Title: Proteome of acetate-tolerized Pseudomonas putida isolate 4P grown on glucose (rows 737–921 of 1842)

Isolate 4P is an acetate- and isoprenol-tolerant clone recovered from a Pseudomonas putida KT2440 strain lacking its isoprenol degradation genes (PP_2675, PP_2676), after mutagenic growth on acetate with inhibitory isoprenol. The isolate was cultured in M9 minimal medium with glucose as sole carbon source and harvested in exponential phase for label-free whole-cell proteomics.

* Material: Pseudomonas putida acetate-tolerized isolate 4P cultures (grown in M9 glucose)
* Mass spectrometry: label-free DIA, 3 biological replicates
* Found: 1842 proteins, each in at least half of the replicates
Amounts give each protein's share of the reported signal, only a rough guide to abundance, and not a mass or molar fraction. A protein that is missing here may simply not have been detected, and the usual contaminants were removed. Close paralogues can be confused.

737. mreC Rod shape determining protein MreC [200 ppm]
738. pcnB Poly(A) polymerase I [200 ppm]
739. PP_0759 Peptidase M48 domain-containing protein [200 ppm]
740. ompR-1 DNA-binding response regulator OmpR [200 ppm]
741. malQ 4-alpha-glucanotransferase [200 ppm]
742. ribA GTP cyclohydrolase-2 [200 ppm]
743. PP_0657 Amino acid ABC transporter, periplasmic amino acid-binding protein, putative [200 ppm]
744. trmA tRNA/tmRNA (uracil-C(5))-methyltransferase [200 ppm]
745. rpiA Ribose-5-phosphate isomerase A [200 ppm]
746. nadB L-aspartate oxidase [200 ppm]
747. PP_0395 Type IV piliation protein [200 ppm]
748. ttg2C Toluene tolerance ABC transporter, periplasmic substrate-binding protein [200 ppm]
749. PP_2187 Universal stress protein family [200 ppm]
750. PP_0111 Sco1/SenC family protein [190 ppm]
751. PP_2936 ABC transporter, ATP-binding protein [190 ppm]
752. rpoZ DNA-directed RNA polymerase subunit omega [190 ppm]
753. fmt Methionyl-tRNA formyltransferase [190 ppm]
754. PP_1518 DUF4197 domain-containing protein [190 ppm]
755. PP_4931 FAD dependent oxidoreductase domain-containing protein [190 ppm]
756. PP_4588 Nitroreductase family protein [190 ppm]
757. PP_3904 Uncharacterized protein [190 ppm]
758. cheZ Protein phosphatase CheZ [190 ppm]
759. hflX GTPase HflX [190 ppm]
760. folP Dihydropteroate synthase [190 ppm]
761. msrA Peptide methionine sulfoxide reductase MsrA [190 ppm]
762. lnt Apolipoprotein N-acyltransferase [190 ppm]
763. PP_4642 Cyclic diguanosine monophosphate-binding protein [190 ppm]
764. PP_2132 Universal stress protein [190 ppm]
765. tpiA Triosephosphate isomerase [190 ppm]
766. amgK N-acetylmuramate/N-acetylglucosamine kinase [190 ppm]
767. PP_0640 ATPase AAA-type core domain-containing protein [190 ppm]
768. rsmH Ribosomal RNA small subunit methyltransferase H [190 ppm]
769. PP_4720 RNA binding protein [190 ppm]
770. PP_2331 Inactive transglutaminase fused to 7 transmembrane helices [190 ppm]
771. phaJ1 Enoyl-CoA hydratase, R-specific [180 ppm]
772. PP_5295 YicC family protein [180 ppm]
773. mqo3 Probable malate:quinone oxidoreductase 3 [180 ppm]
774. fabZ 3-hydroxyacyl-[acyl-carrier-protein] dehydratase FabZ [180 ppm]
775. PP_1309 Z-ring associated protein G [180 ppm]
776. PP_5232 Transcriptional regulator SutA RNAP-binding domain-containing protein [180 ppm]
777. pqqC Pyrroloquinoline-quinone synthase [180 ppm]
778. PP_5055 Rhodanese domain protein [180 ppm]
779. PP_4766 ATP-dependent RNA helicase, DEAD box family [180 ppm]
780. PP_5311 Signal transduction protein [180 ppm]
781. PP_5184 Glutamine synthetase, putative [180 ppm]
782. csrA Translational regulator CsrA [180 ppm]
783. PP_4223 Diaminobutyrate-2-oxoglutarate transaminase [180 ppm]
784. coaBC Phosphopantothenoylcysteine decarboxylase/phosphopantothenate--cysteine ligase [180 ppm]
785. copB Copper resistance protein B [180 ppm]
786. mscL Large-conductance mechanosensitive channel [180 ppm]
787. PP_4268 Nucleoid-associated protein PP_4268 [180 ppm]
788. PP_4575 Urea amidolyase-related protein [180 ppm]
789. ribD Riboflavin biosynthesis protein RibD [180 ppm]
790. fusB Elongation factor G 2 [180 ppm]
791. aruG Arginine N-succinyltransferase [180 ppm]
792. PP_0183 Glutathione S-transferase family protein [180 ppm]
793. PP_1635 DNA-binding response regulator [170 ppm]
794. trpG Anthranilate synthase, component II [170 ppm]
795. PP_1060 Glutamate synthase, large subunit, putative [170 ppm]
796. PP_0949 Nucleotide-binding protein PP_0949 [170 ppm]
797. PP_4975 Long-chain acyl-CoA thioester hydrolase family protein [170 ppm]
798. PP_4421 Aminotransferase, class III [170 ppm]
799. cysH Phosphoadenosine phosphosulfate reductase [170 ppm]
800. pntB NAD(P) transhydrogenase subunit beta [170 ppm]
801. PP_0773 OmpA family protein [170 ppm]
802. PP_0998 DUF5064 domain-containing protein [170 ppm]
803. astD N-succinylglutamate 5-semialdehyde dehydrogenase [170 ppm]
804. PP_1314 Oxidoreductase, aldo/keto reductase family [170 ppm]
805. PP_0584 Methyl-accepting chemotaxis transducer [170 ppm]
806. ssb Single-stranded DNA-binding protein [170 ppm]
807. gacA DNA-binding response regulator GacA [170 ppm]
808. PP_0173 Transcriptional factor-related protein [170 ppm]
809. PP_1616 D-isomer specific 2-hydroxyacid dehydrogenase family protein [170 ppm]
810. era GTPase Era [170 ppm]
811. uvrB UvrABC system protein B [170 ppm]
812. PP_1078 ABC transporter, ATP-binding protein, putative [170 ppm]
813. PP_1658 Nucleoprotein/polynucleotide-associated enzyme [170 ppm]
814. PP_2947 Transcriptional regulator MvaT, P16 subunit, putative [170 ppm]
815. PP_0166 HlyD family secretion protein [170 ppm]
816. lldD L-lactate dehydrogenase [170 ppm]
817. PP_1826 Hydrolase, isochorismatase family [170 ppm]
818. mnmA tRNA-specific 2-thiouridylase MnmA [170 ppm]
819. PP_1876 ATP/GTP-binding protein of the AAA+ family [160 ppm]
820. glgP Alpha-1,4 glucan phosphorylase [160 ppm]
821. PP_4017 JmjC domain-containing protein [160 ppm]
822. PP_1790 Acylneuraminate cytidylyltransferase, putative [160 ppm]
823. PP_0982 Lipopolysaccharide export system permease protein LptF [160 ppm]
824. PP_3156 Universal stress protein family [160 ppm]
825. argC2 N-acetyl-gamma-glutamyl-phosphate reductase 2 [160 ppm]
826. PP_4802 UPF0250 protein PP_4802 [160 ppm]
827. secF Protein-export membrane protein SecF [160 ppm]
828. rnk Nucleoside diphosphate kinase regulator [160 ppm]
829. PP_5378 Cytochrome c family protein [160 ppm]
830. PP_1236 Glycine cleavage system transcriptional repressor, putative [160 ppm]
831. cmpX CmpX protein [160 ppm]
832. lipB Octanoyltransferase [160 ppm]
833. hisH Imidazole glycerol phosphate synthase subunit HisH [160 ppm]
834. gor Glutathione reductase [160 ppm]
835. PP_4583 Peptidase, putative [160 ppm]
836. selB Selenocysteine-specific translation elongation factor [160 ppm]
837. PP_0428 HIT family protein [160 ppm]
838. PP_1789 Hydrolase, haloacid dehalogenase-like family [160 ppm]
839. PP_4737 D-lactate dehydrogenase, putative [160 ppm]
840. PP_5392 Beta-propeller fold lactonase family protein [160 ppm]
841. prfA Peptide chain release factor 1 [160 ppm]
842. PP_3091 ImcF-like family protein [160 ppm]
843. PP_4959 Sensory box protein/response regulator [160 ppm]
844. cspA-1 Cold shock protein CspA [160 ppm]
845. PP_1793 Glycosyl transferase, group 2 family protein [160 ppm]
846. lptA Lipopolysaccharide export system protein LptA [150 ppm]
847. cheV-3 Chemotaxis protein CheV [150 ppm]
848. PP_3699 Uncharacterized protein [150 ppm]
849. PP_4260 FixH family protein [150 ppm]
850. cheB1 Protein-glutamate methylesterase/protein-glutamine glutaminase of group 1 operon [150 ppm]
851. cadA-2 Cadmium translocating P-type ATPase [150 ppm]
852. bioD ATP-dependent dethiobiotin synthetase BioD [150 ppm]
853. ohr Organic hydroperoxide resistance protein [150 ppm]
854. lepB Signal peptidase I [150 ppm]
855. PP_4639 CobW/P47K family protein [150 ppm]
856. bglX Periplasmic beta-glucosidase [150 ppm]
857. PP_0188 Uroporphyrin-III C-methyltransferase, putative [150 ppm]
858. PP_0112 ABC transporter, periplasmic binding protein, putative [150 ppm]
859. PP_4937 Toluene tolerance protein [150 ppm]
860. PP_0396 UPF0229 protein PP_0396 [150 ppm]
861. PP_4969 DUF1090 domain-containing protein [150 ppm]
862. PP_4221 Non-ribosomal peptide synthetase [150 ppm]
863. PP_2182 ProQ/FinO domain-containing protein [150 ppm]
864. PP_3431 ThiJ/PfpI family protein [150 ppm]
865. PP_0599 PqiB family protein [150 ppm]
866. PP_0165 GGDEF domain protein [150 ppm]
867. rsmA Ribosomal RNA small subunit methyltransferase A [150 ppm]
868. ahpF Alkyl hydroperoxide reductase subunit F [150 ppm]
869. PP_3099 Uricase/urate oxidase [150 ppm]
870. hupA DNA-binding protein HU-alpha [150 ppm]
871. PP_4054 DUF2934 domain-containing protein [150 ppm]
872. pedE Quinoprotein alcohol dehydrogenase PedE [150 ppm]
873. sbcC Exonuclease SbcC [150 ppm]
874. PP_2536 Glutathione S-transferase family protein [140 ppm]
875. PP_1983 Sensory box protein [140 ppm]
876. PP_2099 DUF469 domain-containing protein [140 ppm]
877. PP_3796 L-ornithine N5-oxygenase [140 ppm]
878. nagZ Beta-hexosaminidase [140 ppm]
879. PP_5127 Ribosomal RNA large subunit methyltransferase I [140 ppm]
880. dctA C4-dicarboxylate transport protein [140 ppm]
881. pip Proline iminopeptidase [140 ppm]
882. hmp Flavohemoprotein [140 ppm]
883. potG Polyamine-transporting ATPase [140 ppm]
884. PP_2238 Peptidase, M24 family protein [140 ppm]
885. apt Adenine phosphoribosyltransferase [140 ppm]
886. algC Phosphomannomutase/phosphoglucomutase [140 ppm]
887. rsmG Ribosomal RNA small subunit methyltransferase G [140 ppm]
888. PP_0116 Lipoprotein, putative [140 ppm]
889. ilvA-2 L-threonine dehydratase [140 ppm]
890. PP_0259 Hydrolase, haloacid dehalogenase-like family [140 ppm]
891. PP_4872 UPF0313 protein PP_4872 [140 ppm]
892. PP_1494 Response regulator/GGDEF domain protein [140 ppm]
893. PP_1788 Uncharacterized protein [140 ppm]
894. glpK Glycerol kinase [130 ppm]
895. rimP Ribosome maturation factor RimP [130 ppm]
896. rlmB 23S rRNA (guanosine-2'-O-)-methyltransferase RlmB [130 ppm]
897. nfuA Fe/S biogenesis protein NfuA [130 ppm]
898. PP_0168 Surface adhesion protein, putative [130 ppm]
899. PP_4517 YecA family protein [130 ppm]
900. PP_4819 Zinc finger/thioredoxin putative domain-containing protein [130 ppm]
901. PP_3547 Oxidoreductase, short chain dehydrogenase/reductase family [130 ppm]
902. PP_3530 S-ureidoglycine aminohydrolase [130 ppm]
903. def1 Peptide deformylase 1 [130 ppm]
904. PP_1068 Amino acid ABC transporter, ATP-binding protein [130 ppm]
905. PP_4682 Lipoprotein, putative [130 ppm]
906. nudE ADP compound hydrolase [130 ppm]
907. PP_5182 Aminotransferase, class III [130 ppm]
908. PP_1481 Betaine aldehyde dehydrogenase, putative [130 ppm]
909. rsmC Ribosomal RNA small subunit methyltransferase C [130 ppm]
910. PP_0858 Aminotransferase, class I [130 ppm]
911. sspA Stringent starvation protein A [130 ppm]
912. PP_0002 Uncharacterized protein PP_0002 [130 ppm]
913. thyA Thymidylate synthase [130 ppm]
914. PP_3497 Peptidase, U32 family [130 ppm]
915. PP_1894 Glutathione S-transferase family protein [130 ppm]
916. PP_0283 Amino acid ABC transporter, ATP-binding protein [130 ppm]
917. metN1 Methionine import ATP-binding protein MetN 1 [130 ppm]
918. PP_0482 Ferroxidase [130 ppm]
919. PP_1720 Alcohol dehydrogenase, zinc-containing [130 ppm]
920. PP_4261 Cation-transporting P-type ATPase [130 ppm]
921. PP_3288 Universal stress protein family [130 ppm]